**Protein content of human A375 melanoma cells grown in riboflavin-containing medium (rows 1–234 of 7960)**

A375 is a human melanoma cell line. Here the cells were grown for 24 hours in DMEM made with dialysed serum and supplemented with 1 µM riboflavin (vitamin B2), which cells convert into the flavin cofactors FMN and FAD. Whole-cell lysates were analysed by label-free data-independent mass spectrometry.

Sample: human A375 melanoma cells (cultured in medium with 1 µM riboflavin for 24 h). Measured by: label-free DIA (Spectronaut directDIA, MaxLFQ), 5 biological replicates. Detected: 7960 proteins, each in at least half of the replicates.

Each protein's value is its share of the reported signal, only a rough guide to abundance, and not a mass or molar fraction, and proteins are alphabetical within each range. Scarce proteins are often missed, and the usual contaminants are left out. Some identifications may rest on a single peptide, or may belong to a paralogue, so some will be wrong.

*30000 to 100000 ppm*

| Gene | Accession | Protein |
| --- | --- | --- |
| H4C1 | P62805 | Histone H4 |
| VIM | P08670 | Vimentin |

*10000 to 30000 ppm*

| Gene | Protein id | Protein name |
| --- | --- | --- |
| ENO1 | P06733 | Alpha-enolase |
| GAPDH | P04406 | Glyceraldehyde-3-phosphate dehydrogenase |
| HSPA8 | P11142 | Heat shock cognate 71 kDa protein |
| LMNA | P02545 | Prelamin-A/C |
| PKM | P14618 | Pyruvate kinase PKM |
| PPIA | P62937 | Peptidyl-prolyl cis-trans isomerase A |

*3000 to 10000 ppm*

| Gene | Protein id | Protein name |
| --- | --- | --- |
| ALDOA | P04075 | Fructose-bisphosphate aldolase A |
| ANXA1 | P04083 | Annexin A1 |
| ANXA2 | P07355 | Annexin A2 |
| CFL1 | P23528 | Cofilin-1 |
| EEF2 | P13639 | Elongation factor 2 |
| HNRNPA2B1 | P22626 | Heterogeneous nuclear ribonucleoproteins A2/B1 |
| HNRNPK | P61978 | Heterogeneous nuclear ribonucleoprotein K |
| HSP90AA1 | P07900 | Heat shock protein HSP 90-alpha |
| HSP90AB1 | P08238 | Heat shock protein HSP 90-beta |
| HSPD1 | P10809 | 60 kDa heat shock protein, mitochondrial |
| LDHA | P00338 | L-lactate dehydrogenase A chain |
| LDHB | P07195 | L-lactate dehydrogenase B chain |
| PFN1 | P07737 | Profilin-1 |
| PRDX1 | Q06830 | Peroxiredoxin-1 |
| PRDX6 | P30041 | Peroxiredoxin-6 |
| RAN | P62826 | GTP-binding nuclear protein Ran |
| RPL27A | P46776 | Large ribosomal subunit protein uL15 |
| RPL7 | P18124 | Large ribosomal subunit protein uL30 |
| RPS14 | P62263 | Small ribosomal subunit protein uS11 |
| RPS3 | P23396 | Small ribosomal subunit protein uS3 |
| TKT | P29401 | Transketolase |
| TRAP1 | Q12931 | Heat shock protein 75 kDa, mitochondrial |
| TUBB | P07437 | Tubulin beta chain |
| TUBB4B | P68371 | Tubulin beta-4B chain |

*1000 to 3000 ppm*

| Gene | Protein id | Protein |
| --- | --- | --- |
| ACOT7 | O00154 | Cytosolic acyl coenzyme A thioester hydrolase |
| ACTB | P60709 | Actin, cytoplasmic 1 |
| ACTG1 | P63261 | Actin, cytoplasmic 2 |
| ACTN4 | O43707 | Alpha-actinin-4 |
| AHCY | P23526 | Adenosylhomocysteinase |
| AHNAK | Q09666 | Neuroblast differentiation-associated protein AHNAK |
| AHNAK2 | Q8IVF2 | Protein AHNAK2 |
| ANXA5 | P08758 | Annexin A5 |
| ARF4 | P18085 | ADP-ribosylation factor 4 |
| ARHGDIA | P52565 | Rho GDP-dissociation inhibitor 1 |
| ATP5F1A | P25705 | ATP synthase F(1) complex subunit alpha, mitochondrial |
| ATP5F1B | P06576 | ATP synthase F(1) complex subunit beta, mitochondrial |
| CCT2 | P78371 | T-complex protein 1 subunit beta |
| CCT3 | P49368 | T-complex protein 1 subunit gamma |
| CCT4 | P50991 | T-complex protein 1 subunit delta |
| CCT6A | P40227 | T-complex protein 1 subunit zeta |
| CCT7 | Q99832 | T-complex protein 1 subunit eta |
| CCT8 | P50990 | T-complex protein 1 subunit theta |
| CLIC1 | O00299 | Chloride intracellular channel protein 1 |
| CS | O75390 | Citrate synthase, mitochondrial |
| CSE1L | P55060 | Exportin-2 |
| DDX5 | P17844 | Probable ATP-dependent RNA helicase DDX5 |
| DIDO1 | Q9BTC0 | Death-inducer obliterator 1 |
| EEF1G | P26641 | Elongation factor 1-gamma |
| EIF4A1 | P60842 | Eukaryotic initiation factor 4A-I |
| EIF5A | P63241 | Eukaryotic translation initiation factor 5A-1 |
| EIF6 | P56537 | Eukaryotic translation initiation factor 6 |
| FASN | P49327 | Fatty acid synthase |
| FEN1 | P39748 | Flap endonuclease 1 |
| FLNA | P21333 | Filamin-A |
| FSCN1 | Q16658 | Fascin |
| GANAB | Q14697 | Neutral alpha-glucosidase AB |
| GFPT2 | O94808 | Glutamine--fructose-6-phosphate aminotransferase [isomerizing] 2 |
| GSTP1 | P09211 | Glutathione S-transferase P |
| H2AZ1/H2AZ2 | P0C0S5 | Histone H2A.Z |
| H3-7 | Q5TEC6 | Histone H3-7 |
| HMGB1 | P09429 | High mobility group protein B1 |
| HNRNPA1 | P09651 | Heterogeneous nuclear ribonucleoprotein A1 |
| HNRNPC | P07910 | Heterogeneous nuclear ribonucleoproteins C1/C2 |
| HNRNPH1 | P31943 | Heterogeneous nuclear ribonucleoprotein H |
| HNRNPM | P52272 | Heterogeneous nuclear ribonucleoprotein M |
| HNRNPU | Q00839 | Heterogeneous nuclear ribonucleoprotein U |
| HSP90AA5P | Q58FG0 | Putative heat shock protein HSP 90-alpha A5 |
| HSP90B1 | P14625 | Endoplasmin |
| HSPA5 | P11021 | Endoplasmic reticulum chaperone BiP |
| HSPE1 | P61604 | 10 kDa heat shock protein, mitochondrial |
| HSPH1 | Q92598 | Heat shock protein 105 kDa |
| IMPDH2 | P12268 | Inosine-5'-monophosphate dehydrogenase 2 |
| LMNB1 | P20700 | Lamin-B1 |
| LRRC59 | Q96AG4 | Leucine-rich repeat-containing protein 59 |
| MAGEA4 | P43358 | Melanoma-associated antigen 4 |
| MAT2A | P31153 | S-adenosylmethionine synthase isoform type-2 |
| MDH1 | P40925 | Malate dehydrogenase, cytoplasmic |
| MDH2 | P40926 | Malate dehydrogenase, mitochondrial |
| MIF | P14174 | Macrophage migration inhibitory factor |
| NME1 | P15531 | Nucleoside diphosphate kinase A |
| NPM1 | P06748 | Nucleophosmin |
| PA2G4 | Q9UQ80 | Proliferation-associated protein 2G4 |
| PAICS | P22234 | Bifunctional phosphoribosylaminoimidazole carboxylase/phosphoribosylaminoimidazole succinocarboxamide synthetase |
| PCBP1 | Q15365 | Poly(rC)-binding protein 1 |
| PCBP2 | Q15366 | Poly(rC)-binding protein 2 |
| PDIA3 | P30101 | Protein disulfide-isomerase A3 |
| PGAM1 | P18669 | Phosphoglycerate mutase 1 |
| PGK1 | P00558 | Phosphoglycerate kinase 1 |
| PHB1 | P35232 | Prohibitin 1 |
| PHB2 | Q99623 | Prohibitin-2 |
| PHGDH | O43175 | D-3-phosphoglycerate dehydrogenase |
| PLEC | Q15149 | Plectin |
| POTEI | P0CG38 | POTE ankyrin domain family member I |
| PPIB | P23284 | Peptidyl-prolyl cis-trans isomerase B |
| PSAT1 | Q9Y617 | Phosphoserine aminotransferase |
| PYGB | P11216 | Glycogen phosphorylase, brain form |
| RAB7A | P51149 | Ras-related protein Rab-7a |
| RACK1 | P63244 | Small ribosomal subunit protein RACK1 |
| RPL13 | P26373 | Large ribosomal subunit protein eL13 |
| RPL14 | P50914 | Large ribosomal subunit protein eL14 |
| RPL17 | P18621 | Large ribosomal subunit protein uL22 |
| RPL19 | P84098 | Large ribosomal subunit protein eL19 |
| RPL22 | P35268 | Large ribosomal subunit protein eL22 |
| RPL23 | P62829 | Large ribosomal subunit protein uL14 |
| RPL23A | P62750 | Large ribosomal subunit protein uL23 |
| RPL24 | P83731 | Large ribosomal subunit protein eL24 |
| RPL27 | P61353 | Large ribosomal subunit protein eL27 |
| RPL29 | P47914 | Large ribosomal subunit protein eL29 |
| RPL31 | P62899 | Large ribosomal subunit protein eL31 |
| RPL35 | P42766 | Large ribosomal subunit protein uL29 |
| RPL38 | P63173 | Large ribosomal subunit protein eL38 |
| RPL4 | P36578 | Large ribosomal subunit protein uL4 |
| RPL6 | Q02878 | Large ribosomal subunit protein eL6 |
| RPL9 | P32969 | Large ribosomal subunit protein uL6 |
| RPS10 | P46783 | Small ribosomal subunit protein eS10 |
| RPS11 | P62280 | Small ribosomal subunit protein uS17 |
| RPS13 | P62277 | Small ribosomal subunit protein uS15 |
| RPS15A | P62244 | Small ribosomal subunit protein uS8 |
| RPS16 | P62249 | Small ribosomal subunit protein uS9 |
| RPS18 | P62269 | Small ribosomal subunit protein uS13 |
| RPS19 | P39019 | Small ribosomal subunit protein eS19 |
| RPS2 | P15880 | Small ribosomal subunit protein uS5 |
| RPS23 | P62266 | Small ribosomal subunit protein uS12 |
| RPS25 | P62851 | Small ribosomal subunit protein eS25 |
| RPS3A | P61247 | Small ribosomal subunit protein eS1 |
| RPS6 | P62753 | Small ribosomal subunit protein eS6 |
| RPS7 | P62081 | Small ribosomal subunit protein eS7 |
| RPS8 | P62241 | Small ribosomal subunit protein eS8 |
| RPS9 | P46781 | Small ribosomal subunit protein uS4 |
| RUVBL2 | Q9Y230 | RuvB-like 2 |
| S100A6 | P06703 | Protein S100-A6 |
| SFPQ | P23246 | Splicing factor, proline- and glutamine-rich |
| SHMT2 | P34897 | Serine hydroxymethyltransferase, mitochondrial |
| SLC25A5 | P05141 | ADP/ATP translocase 2 |
| SRSF3 | P84103 | Serine/arginine-rich splicing factor 3 |
| STIP1 | P31948 | Stress-induced-phosphoprotein 1 |
| TAGLN2 | P37802 | Transgelin-2 |
| TCP1 | P17987 | T-complex protein 1 subunit alpha |
| TPI1 | P60174 | Triosephosphate isomerase |
| TUFM | P49411 | Elongation factor Tu, mitochondrial |
| U2AF2 | P26368 | Splicing factor U2AF 65 kDa subunit |
| UBA1 | P22314 | Ubiquitin-like modifier-activating enzyme 1 |
| VCP | P55072 | Transitional endoplasmic reticulum ATPase |
| VDAC1 | P21796 | Non-selective voltage-gated ion channel VDAC1 |
| VDAC2 | P45880 | Non-selective voltage-gated ion channel VDAC2 |
| XRCC5 | P13010 | X-ray repair cross-complementing protein 5 |
| YWHAB | P31946 | 14-3-3 protein beta/alpha |
| YWHAE | P62258 | 14-3-3 protein epsilon |
| YWHAZ | P63104 | 14-3-3 protein zeta/delta |

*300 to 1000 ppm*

| Gene name | Protein id | Description |
| --- | --- | --- |
| ACTBL2 | Q562R1 | Beta-actin-like protein 2 |
| ALDH1A3 | P47895 | Retinaldehyde dehydrogenase 3 |
| ATP1A1 | P05023 | Sodium/potassium-transporting ATPase subunit alpha-1 |
| CACYBP | Q9HB71 | Calcyclin-binding protein |
| CALR | P27797 | Calreticulin |
| CANX | P27824 | Calnexin |
| CAP1 | Q01518 | Adenylyl cyclase-associated protein 1 |
| CAPZA1 | P52907 | F-actin-capping protein subunit alpha-1 |
| CAPZB | P47756 | F-actin-capping protein subunit beta |
| CCT5 | P48643 | T-complex protein 1 subunit epsilon |
| CDC37 | Q16543 | Hsp90 co-chaperone Cdc37 |
| CLTC | Q00610 | Clathrin heavy chain 1 |
| COTL1 | Q14019 | Coactosin-like protein |
| DDOST | P39656 | Dolichyl-diphosphooligosaccharide--protein glycosyltransferase 48 kDa subunit |
| DDX21 | Q9NR30 | Nucleolar RNA helicase 2 |
| DHX15 | O43143 | ATP-dependent RNA helicase DHX15 |
| DHX9 | Q08211 | ATP-dependent RNA helicase A |
| DSTN | P60981 | Destrin |
| EIF3G | O75821 | Eukaryotic translation initiation factor 3 subunit G |
| EIF4B | P23588 | Eukaryotic translation initiation factor 4B |
| FAU | P62861 | Ubiquitin-like FUBI-ribosomal protein eS30 fusion protein |
| FUS | P35637 | RNA-binding protein FUS |
| G3BP1 | Q13283 | Ras GTPase-activating protein-binding protein 1 |
| G6PD | P11413 | Glucose-6-phosphate 1-dehydrogenase |
| GLRX3 | O76003 | Glutaredoxin-3 |
| GPI | P06744 | Glucose-6-phosphate isomerase |
| GSTO1 | P78417 | Glutathione S-transferase omega-1 |
| H1-4 | P10412 | Histone H1.4 |
| H2AC21 | Q8IUE6 | Histone H2A type 2-B |
| HMGA1 | P17096 | High mobility group protein HMG-I/HMG-Y |
| HSPA1A/HSPA1B | P0DMV8 | Heat shock 70 kDa protein 1A |
| HSPA1L | P34931 | Heat shock 70 kDa protein 1-like |
| HSPA4 | P34932 | Heat shock 70 kDa protein 4 |
| HSPA9 | P38646 | Stress-70 protein, mitochondrial |
| KHDRBS1 | Q07666 | KH domain-containing, RNA-binding, signal transduction-associated protein 1 |
| KPNB1 | Q14974 | Importin subunit beta-1 |
| MSN | P26038 | Moesin |
| MTHFD1 | P11586 | C-1-tetrahydrofolate synthase, cytoplasmic |
| NACA | E9PAV3 | Nascent polypeptide-associated complex subunit alpha, muscle-specific form |
| NCL | P19338 | Nucleolin |
| NONO | Q15233 | Non-POU domain-containing octamer-binding protein |
| NQO1 | P15559 | NAD(P)H dehydrogenase [quinone] 1 |
| PARK7 | Q99497 | Parkinson disease protein 7 |
| PCNA | P12004 | Proliferating cell nuclear antigen |
| PDIA6 | Q15084 | Protein disulfide-isomerase A6 |
| PEBP1 | P30086 | Phosphatidylethanolamine-binding protein 1 |
| PRDX3 | P30048 | Thioredoxin-dependent peroxide reductase, mitochondrial |
| PRKDC | P78527 | DNA-dependent protein kinase catalytic subunit |
| PSMA1 | P25786 | Proteasome subunit alpha type-1 |
| PSMA4 | P25789 | Proteasome subunit alpha type-4 |
| PSMA6 | P60900 | Proteasome subunit alpha type-6 |
| PSMC4 | P43686 | 26S proteasome regulatory subunit 6B |
| PTGES3 | Q15185 | Prostaglandin E synthase 3 |
| RANBP1 | P43487 | Ran-specific GTPase-activating protein |
| RPL11 | P62913 | Large ribosomal subunit protein uL5 |
| RPL15 | P61313 | Large ribosomal subunit protein eL15 |
| RPL18 | Q07020 | Large ribosomal subunit protein eL18 |
| RPL18A | Q02543 | Large ribosomal subunit protein eL20 |
| RPL28 | P46779 | Large ribosomal subunit protein eL28 |
| RPL36 | Q9Y3U8 | Large ribosomal subunit protein eL36 |
| RPL7A | P62424 | Large ribosomal subunit protein eL8 |
| RPL8 | P62917 | Large ribosomal subunit protein uL2 |
| RPS20 | P60866 | Small ribosomal subunit protein uS10 |
| RPS28 | P62857 | Small ribosomal subunit protein eS28 |
| RPS4X | P62701 | Small ribosomal subunit protein eS4, X isoform |
| RUVBL1 | Q9Y265 | RuvB-like 1 |
| SF3B1 | O75533 | Splicing factor 3B subunit 1 |
| SF3B2 | Q13435 | Splicing factor 3B subunit 2 |
| SNRPD2 | P62316 | Small nuclear ribonucleoprotein Sm D2 |
| SNRPD3 | P62318 | Small nuclear ribonucleoprotein Sm D3 |
| SRM | P19623 | Spermidine synthase |
| SUB1 | P53999 | Activated RNA polymerase II transcriptional coactivator p15 |
| TANGO6 | Q9C0B7 | Transport and Golgi organization protein 6 homolog |
| TRIM28 | Q13263 | Transcription intermediary factor 1-beta |
| UBE2M | P61081 | NEDD8-conjugating enzyme Ubc12 |
| WDR1 | O75083 | WD repeat-containing protein 1 |
| YBX1 | P67809 | Y-box-binding protein 1 |

Vimentin heads the list, consistent with the mesenchymal character of many melanoma lines. Most of the other top proteins are glycolytic enzymes (GAPDH, PKM, ENO1, ALDOA, LDHA), chaperones, cytoskeletal proteins and ribosomal subunits, as expected for a proliferating cultured cell line.